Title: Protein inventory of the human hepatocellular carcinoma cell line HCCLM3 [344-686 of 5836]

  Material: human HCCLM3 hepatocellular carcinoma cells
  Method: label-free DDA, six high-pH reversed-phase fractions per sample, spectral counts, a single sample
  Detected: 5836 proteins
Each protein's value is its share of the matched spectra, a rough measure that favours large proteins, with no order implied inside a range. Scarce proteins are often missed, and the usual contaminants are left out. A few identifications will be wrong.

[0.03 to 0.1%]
Multidrug resistance-associated protein 1 (ABCC1); Lysophosphatidylserine lipase ABHD12 (ABHD12); 3-ketoacyl-CoA thiolase, mitochondrial (ACAA2); Very long-chain specific acyl-CoA dehydrogenase, mitochondrial (ACADVL); Acetyl-CoA acetyltransferase, mitochondrial (ACAT1); Cytoplasmic aconitate hydratase (ACO1); Aconitate hydratase, mitochondrial (ACO2); Actin-related protein 2 (ACTR2); Mitochondrial inner membrane m-AAA protease component AFG3L2 (AFG3L2); Alkyldihydroxyacetonephosphate synthase, peroxisomal (AGPS); Protein AHNAK2 (AHNAK2); Aminoacyl tRNA synthase complex-interacting multifunctional protein 1 (AIMP1); A-kinase anchor protein 12 (AKAP12); Aldo-keto reductase family 1 member C3 (AKR1C3); CD166 antigen (ALCAM); Delta-1-pyrroline-5-carboxylate synthase (ALDH18A1); Aldehyde dehydrogenase family 3 member A2 (ALDH3A2); Anillin (ANLN); Aminopeptidase N (ANPEP).
AP-3 complex subunit beta-1 (AP3B1); AP-3 complex subunit delta-1 (AP3D1); DNA repair nuclease/redox regulator APEX1 (APEX1); Adipocyte plasma membrane-associated protein (APMAP); Rho GTPase-activating protein 1 (ARHGAP1); Rho GTPase-activating protein 35 (ARHGAP35); Rho GDP-dissociation inhibitor 1 (ARHGDIA); Rho guanine nucleotide exchange factor 1 (ARHGEF1); Actin-related protein 2/3 complex subunit 1B (ARPC1B); Actin-related protein 2/3 complex subunit 2 (ARPC2); Atlastin-3 (ATL3); V-type proton ATPase catalytic subunit A (ATP6V1A); V-type proton ATPase subunit C 1 (ATP6V1C1); Large proline-rich protein BAG6 (BAG6); Tyrosine-protein kinase BAZ1B (BAZ1B); Bcl-2-associated transcription factor 1 (BCLAF1); Dual E2 ubiquitin-conjugating enzyme/E3 ubiquitin-protein ligase BIRC6 (BIRC6); Flavin reductase (NADPH) (BLVRB); eIF5-mimic protein 1 (BZW2).
Complement component 1 Q subcomponent-binding protein, mitochondrial (C1QBP); Calcyclin-binding protein (CACYBP); Calmodulin-1 (CALM1); Calnexin (CANX); Calpain small subunit 1 (CAPNS1); Cysteine--tRNA ligase, cytoplasmic (CARS1); Peripheral plasma membrane protein CASK (CASK); CD2-associated protein (CD2AP); CLIP-associating protein 1 (CLASP1); Chloride intracellular channel protein 1 (CLIC1); CAP-Gly domain-containing linker protein 2 (CLIP2); Clustered mitochondria protein homolog (CLUH); Cytosolic non-specific dipeptidase (CNDP2); CCR4-NOT transcription complex subunit 1 (CNOT1); 2',3'-cyclic-nucleotide 3'-phosphodiesterase (CNP); Coronin-1C (CORO1C); Copine-3 (CPNE3); Citrate synthase, mitochondrial (CS); Cold shock domain-containing protein E1 (CSDE1).
Casein kinase II subunit alpha (CSNK2A1); CTP synthase 1 (CTPS1); Cathepsin B (CTSB); Cullin-1 (CUL1); Cullin-4B (CUL4B); Cytochrome b5 type B (CYB5B); Cytoplasmic FMR1-interacting protein 1 (CYFIP1); CYFIP-related Rac1 interactor B (CYRIB); Dynactin subunit 1 (DCTN1); ATP-dependent RNA helicase DDX1 (DDX1); Nucleolar RNA helicase 2 (DDX21); Probable ATP-dependent RNA helicase DDX46 (DDX46); Probable ATP-dependent RNA helicase DDX5 (DDX5); ATP-dependent RNA helicase DHX30 (DHX30); Protein diaphanous homolog 1 (DIAPH1); H/ACA ribonucleoprotein complex subunit DKC1 (DKC1); DnaJ homolog subfamily A member 2 (DNAJA2); DnaJ homolog subfamily C member 7 (DNAJC7); DNA (cytosine-5)-methyltransferase 1 (DNMT1).
Cytoplasmic dynein 1 light intermediate chain 1 (DYNC1LI1); Early endosome antigen 1 (EEA1); Elongation factor 1-beta (EEF1B2); Epidermal growth factor receptor (EGFR); Eukaryotic translation initiation factor 3 subunit D (EIF3D); Eukaryotic translation initiation factor 3 subunit E (EIF3E); Eukaryotic translation initiation factor 3 subunit H (EIF3H); Eukaryotic translation initiation factor 3 subunit L (EIF3L); Eukaryotic initiation factor 4A-III (EIF4A3); Eukaryotic translation initiation factor 4B (EIF4B); Ezrin (EZR); Constitutive coactivator of PPAR-gamma-like protein 1 (FAM120A); Protein FAM98A (FAM98A); Phenylalanine--tRNA ligase alpha subunit (FARSA); Phenylalanine--tRNA ligase beta subunit (FARSB); Protocadherin Fat 1 (FAT1); rRNA 2'-O-methyltransferase fibrillarin (FBL); Flap endonuclease 1 (FEN1); Protein flightless-1 homolog (FLII).
Far upstream element-binding protein 1 (FUBP1); Glycine--tRNA ligase (GARS1); Glutamate--cysteine ligase regulatory subunit (GCLM); Gem-associated protein 5 (GEMIN5); Elongation factor G, mitochondrial (GFM1); GMP synthase [glutamine-hydrolyzing] (GMPS); Guanine nucleotide-binding protein subunit alpha-13 (GNA13); Guanine nucleotide-binding protein G(I)/G(S)/G(T) subunit beta-2 (GNB2); Bifunctional UDP-N-acetylglucosamine 2-epimerase/N-acetylmannosamine kinase (GNE); Glucosamine-6-phosphate deaminase 1 (GNPDA1); N-acetylglucosamine-6-sulfatase (GNS); Golgin subfamily A member 3 (GOLGA3); Golgin subfamily A member 4 (GOLGA4); Aspartate aminotransferase, mitochondrial (GOT2); Glycerol-3-phosphate dehydrogenase, mitochondrial (GPD2); General transcription factor II-I (GTF2I); Histone H2A.Z (H2AZ1); Trifunctional enzyme subunit beta, mitochondrial (HADHB); Host cell factor 1 (HCFC1).
HEAT repeat-containing protein 1 (HEATR1); Huntingtin-interacting protein 1-related protein (HIP1R); Hexokinase HKDC1 (HKDC1); High mobility group protein HMG-I/HMG-Y (HMGA1); High mobility group protein B1 (HMGB1); Heterogeneous nuclear ribonucleoprotein D0 (HNRNPD); Heterogeneous nuclear ribonucleoprotein F (HNRNPF); Heterogeneous nuclear ribonucleoprotein U-like protein 1 (HNRNPUL1); 15-hydroxyprostaglandin dehydrogenase [NAD(+)] (HPGD); Hypoxanthine-guanine phosphoribosyltransferase (HPRT1); 3-hydroxyacyl-CoA dehydrogenase type-2 (HSD17B10); Peroxisomal multifunctional enzyme type 2 (HSD17B4); Heat shock protein beta-1 (HSPB1); Huntingtin (HTT); Insulin-degrading enzyme (IDE); Insulin-like growth factor 2 mRNA-binding protein 3 (IGF2BP3); Inverted formin-2 (INF2); Importin-4 (IPO4); Importin-5 (IPO5).
Importin-9 (IPO9); Integrin alpha-2 (ITGA2); Integrin beta-1 (ITGB1); Integrin beta-4 (ITGB4); Junction plakoglobin (JUP); Lysine--tRNA ligase (KARS1); Far upstream element-binding protein 2 (KHSRP); Kinesin-like protein KIF21A (KIF21A); Keratin, type I cytoskeletal 19 (KRT19); Kynureninase (KYNU); La-related protein 1 (LARP1); Mitochondrial proton/calcium exchanger protein (LETM1); Protein ERGIC-53 (LMAN1); Lamin-B1 (LMNB1); Lamin-B2 (LMNB2); Lon protease homolog, mitochondrial (LONP1); Lipoma-preferred partner (LPP); Lipopolysaccharide-responsive and beige-like anchor protein (LRBA); Leukotriene A-4 hydrolase (LTA4H).
Core histone macro-H2A.1 (MACROH2A1); Melanoma-associated antigen D2 (MAGED2); Amine oxidase [flavin-containing] A (MAOA); Microtubule-associated protein RP/EB family member 1 (MAPRE1); Microtubule-associated protein RP/EB family member 2 (MAPRE2); Methionine--tRNA ligase, cytoplasmic (MARS1); Matrin-3 (MATR3); DNA replication licensing factor MCM5 (MCM5); DNA replication licensing factor MCM7 (MCM7); Malate dehydrogenase, cytoplasmic (MDH1); Midasin (MDN1); Methionine aminopeptidase 2 (METAP2); Microsomal glutathione S-transferase 1 (MGST1); Transport and Golgi organization protein 1 homolog (MIA3); DNA mismatch repair protein Msh6 (MSH6); Metastasis-associated protein MTA2 (MTA2); Protein LYRIC (MTDH); Serine/threonine-protein kinase mTOR (MTOR); Exosome RNA helicase MTR4 (MTREX).
Myosin regulatory light chain 12A (MYL12A); Myosin light polypeptide 6 (MYL6); Unconventional myosin-Ic (MYO1C); Unconventional myosin-Ie (MYO1E); Unconventional myosin-VI (MYO6); N-alpha-acetyltransferase 15, NatA auxiliary subunit (NAA15); Nucleosome assembly protein 1-like 1 (NAP1L1); Alpha-soluble NSF attachment protein (NAPA); Nuclear autoantigenic sperm protein (NASP); RNA cytidine acetyltransferase (NAT10); Condensin complex subunit 1 (NCAPD2); Neutral cholesterol ester hydrolase 1 (NCEH1); Protein Niban 2 (NIBAN2); BOS complex subunit NOMO2 (NOMO2); Nucleolar protein 56 (NOP56); NPC intracellular cholesterol transporter 1 (NPC1); Vesicle-fusing ATPase (NSF); RNA cytosine C(5)-methyltransferase NSUN2 (NSUN2); NudC domain-containing protein 1 (NUDCD1).
Nuclear pore complex protein Nup153 (NUP153); Nuclear pore complex protein Nup155 (NUP155); Nuclear pore complex protein Nup205 (NUP205); Nuclear pore complex protein Nup214 (NUP214); Nuclear pore complex protein Nup93 (NUP93); Nuclear pore complex protein Nup98-Nup96 (NUP98); 2'-5'-oligoadenylate synthase 3 (OAS3); UDP-N-acetylglucosamine--peptide N-acetylglucosaminyltransferase 110 kDa subunit (OGT); Obg-like ATPase 1 (OLA1); Dynamin-like GTPase OPA1, mitochondrial (OPA1); Oxysterol-binding protein 1 (OSBP); Platelet-activating factor acetylhydrolase IB subunit beta (PAFAH1B1); Bifunctional phosphoribosylaminoimidazole carboxylase/phosphoribosylaminoimidazole succinocarboxamide synthetase (PAICS); Serine/threonine-protein kinase PAK 2 (PAK2); Poly(rC)-binding protein 2 (PCBP2); Protein RRP5 homolog (PDCD11); Sister chromatid cohesion protein PDS5 homolog A (PDS5A); Phosphatidylethanolamine-binding protein 1 (PEBP1); Xaa-Pro dipeptidase (PEPD).
Phosphoribosylformylglycinamidine synthase (PFAS); ATP-dependent 6-phosphofructokinase, muscle type (PFKM); Profilin-1 (PFN1); Phosphoglucomutase-1 (PGM1); Prohibitin-2 (PHB2); Phosphatidylinositol transfer protein beta isoform (PITPNB); Perilipin-3 (PLIN3); Procollagen-lysine,2-oxoglutarate 5-dioxygenase 1 (PLOD1); Plastin-1 (PLS1); Plexin-D1 (PLXND1); DNA-directed RNA polymerase I subunit RPA1 (POLR1A); DNA-directed RNA polymerase II subunit RPB2 (POLR2B); Ribonucleases P/MRP protein subunit POP1 (POP1); Inorganic pyrophosphatase (PPA1); Peptidyl-prolyl cis-trans isomerase D (PPID); Protein phosphatase 1G (PPM1G); Serine/threonine-protein phosphatase PP1-alpha catalytic subunit (PPP1CA); Protein phosphatase 1 regulatory subunit 12A (PPP1R12A); Serine/threonine-protein phosphatase 2A 65 kDa regulatory subunit A alpha isoform (PPP2R1A).
Protein kinase C alpha type (PRKCA); Protein arginine N-methyltransferase 1 (PRMT1); Protein PRRC2C (PRRC2C); Prosaposin (PSAP); Proteasome subunit alpha type-1 (PSMA1); Proteasome subunit alpha type-6 (PSMA6); Proteasome subunit alpha type-7 (PSMA7); 26S proteasome regulatory subunit 6A (PSMC3); 26S proteasome regulatory subunit 6B (PSMC4); 26S proteasome regulatory subunit 8 (PSMC5); 26S proteasome non-ATPase regulatory subunit 12 (PSMD12); 26S proteasome non-ATPase regulatory subunit 13 (PSMD13); 26S proteasome non-ATPase regulatory subunit 6 (PSMD6); Prothymosin alpha (PTMA); Ras-related protein Rab-14 (RAB14); Ras-related protein Rab-2A (RAB2A); Rab3 GTPase-activating protein non-catalytic subunit (RAB3GAP2); Ras-related protein Rab-5C (RAB5C); Ras-related C3 botulinum toxin substrate 1 (RAC1).
DNA repair protein RAD50 (RAD50); GTP-binding nuclear protein Ran (RAN); Ran GTPase-activating protein 1 (RANGAP1); Histone-binding protein RBBP7 (RBBP7); RNA-binding motif protein, X chromosome (RBMX); Reticulocalbin-1 (RCN1); Radixin (RDX); Ribonuclease inhibitor (RNH1); Rho-associated protein kinase 1 (ROCK1); Large ribosomal subunit protein uL1 (RPL10A); Large ribosomal subunit protein uL13 (RPL13A); Large ribosomal subunit protein eL20 (RPL18A); Large ribosomal subunit protein eL19 (RPL19); Large ribosomal subunit protein uL24 (RPL26); Large ribosomal subunit protein eL32 (RPL32); Large ribosomal subunit protein eL43 (RPL37A); Large ribosomal subunit protein uL6 (RPL9); Large ribosomal subunit protein uL10 (RPLP0); Dolichyl-diphosphooligosaccharide--protein glycosyltransferase subunit 2 (RPN2).
Small ribosomal subunit protein uS8 (RPS15A); Small ribosomal subunit protein eS24 (RPS24); Small ribosomal subunit protein eS4, X isoform (RPS4X); Small ribosomal subunit protein eS8 (RPS8); Small ribosomal subunit protein uS4 (RPS9); RNA-splicing ligase RtcB homolog (RTCB); RuvB-like 1 (RUVBL1); RuvB-like 2 (RUVBL2); Protein S100-A10 (S100A10); Secretory carrier-associated membrane protein 3 (SCAMP3); Succinate dehydrogenase [ubiquinone] flavoprotein subunit, mitochondrial (SDHA); Protein transport protein Sec16A (SEC16A); Protein transport protein Sec23A (SEC23A); Septin-11 (SEPTIN11); Splicing factor 3A subunit 1 (SF3A1); Electrogenic aspartate/glutamate antiporter SLC25A13, mitochondrial (SLC25A13); Solute carrier family 25 member 3 (SLC25A3); Amino acid transporter heavy chain SLC3A2 (SLC3A2); STE20-like serine/threonine-protein kinase (SLK).
SWI/SNF-related matrix-associated actin-dependent regulator of chromatin subfamily A member 5 (SMARCA5); Structural maintenance of chromosomes protein 1A (SMC1A); Structural maintenance of chromosomes protein 2 (SMC2); Structural maintenance of chromosomes protein 3 (SMC3); Structural maintenance of chromosomes protein 4 (SMC4); Structural maintenance of chromosomes flexible hinge domain-containing protein 1 (SMCHD1); U1 small nuclear ribonucleoprotein A (SNRPA); Small nuclear ribonucleoprotein Sm D2 (SNRPD2); SPATS2-like protein (SPATS2L); Signal recognition particle subunit SRP54 (SRP54); Signal recognition particle subunit SRP68 (SRP68); Signal recognition particle subunit SRP72 (SRP72); Serine/arginine-rich splicing factor 1 (SRSF1); FACT complex subunit SSRP1 (SSRP1); Serine-threonine kinase receptor-associated protein (STRAP); Succinate--CoA ligase [ADP/GDP-forming] subunit alpha, mitochondrial (SUCLG1); FACT complex subunit SPT16 (SUPT16H); Transforming acidic coiled-coil-containing protein 2 (TACC2); Transgelin-2 (TAGLN2).
Transducin beta-like protein 3 (TBL3); Treacle protein (TCOF1); THO complex subunit 2 (THOC2); Tight junction protein 1 (TJP1); Tight junction protein 2 (TJP2); Transmembrane protein 43 (TMEM43); 182 kDa tankyrase-1-binding protein (TNKS1BP1); Transportin-1 (TNPO1); Mitochondrial import receptor subunit TOM70 (TOMM70); DNA topoisomerase 1 (TOP1); TP53-binding protein 1 (TP53BP1); Heat shock protein 75 kDa, mitochondrial (TRAP1); Tripartite motif-containing protein 16 (TRIM16); E3 ubiquitin-protein ligase TRIP12 (TRIP12); Transformation/transcription domain-associated protein (TRRAP); Tubulin--tyrosine ligase-like protein 12 (TTLL12); Tubulin beta-4B chain (TUBB4B); Twinfilin-1 (TWF1); Thioredoxin (TXN).
Thioredoxin-like protein 1 (TXNL1); Splicing factor U2AF 65 kDa subunit (U2AF2); Ubiquitin-associated protein 2-like (UBAP2L); (E3-independent) E2 ubiquitin-conjugating enzyme (UBE2O); E3 ubiquitin-protein ligase UBR5 (UBR5); Ubiquitin carboxyl-terminal hydrolase isozyme L1 (UCHL1); UTP--glucose-1-phosphate uridylyltransferase (UGP2); Cytochrome b-c1 complex subunit 2, mitochondrial (UQCRC2); General vesicular transport factor p115 (USO1); Utrophin (UTRN); Vesicle-associated membrane protein-associated protein A (VAPA); Non-selective voltage-gated ion channel VDAC2 (VDAC2); Tryptophan--tRNA ligase, cytoplasmic (WARS1); WASH complex subunit 5 (WASHC5); WD repeat-containing protein 44 (WDR44); Serine/threonine-protein kinase WNK1 (WNK1); 14-3-3 protein gamma (YWHAG); Zinc finger CCCH-type antiviral protein 1 (ZC3HAV1); Zinc finger protein 638 (ZNF638).
Zyxin (ZYX).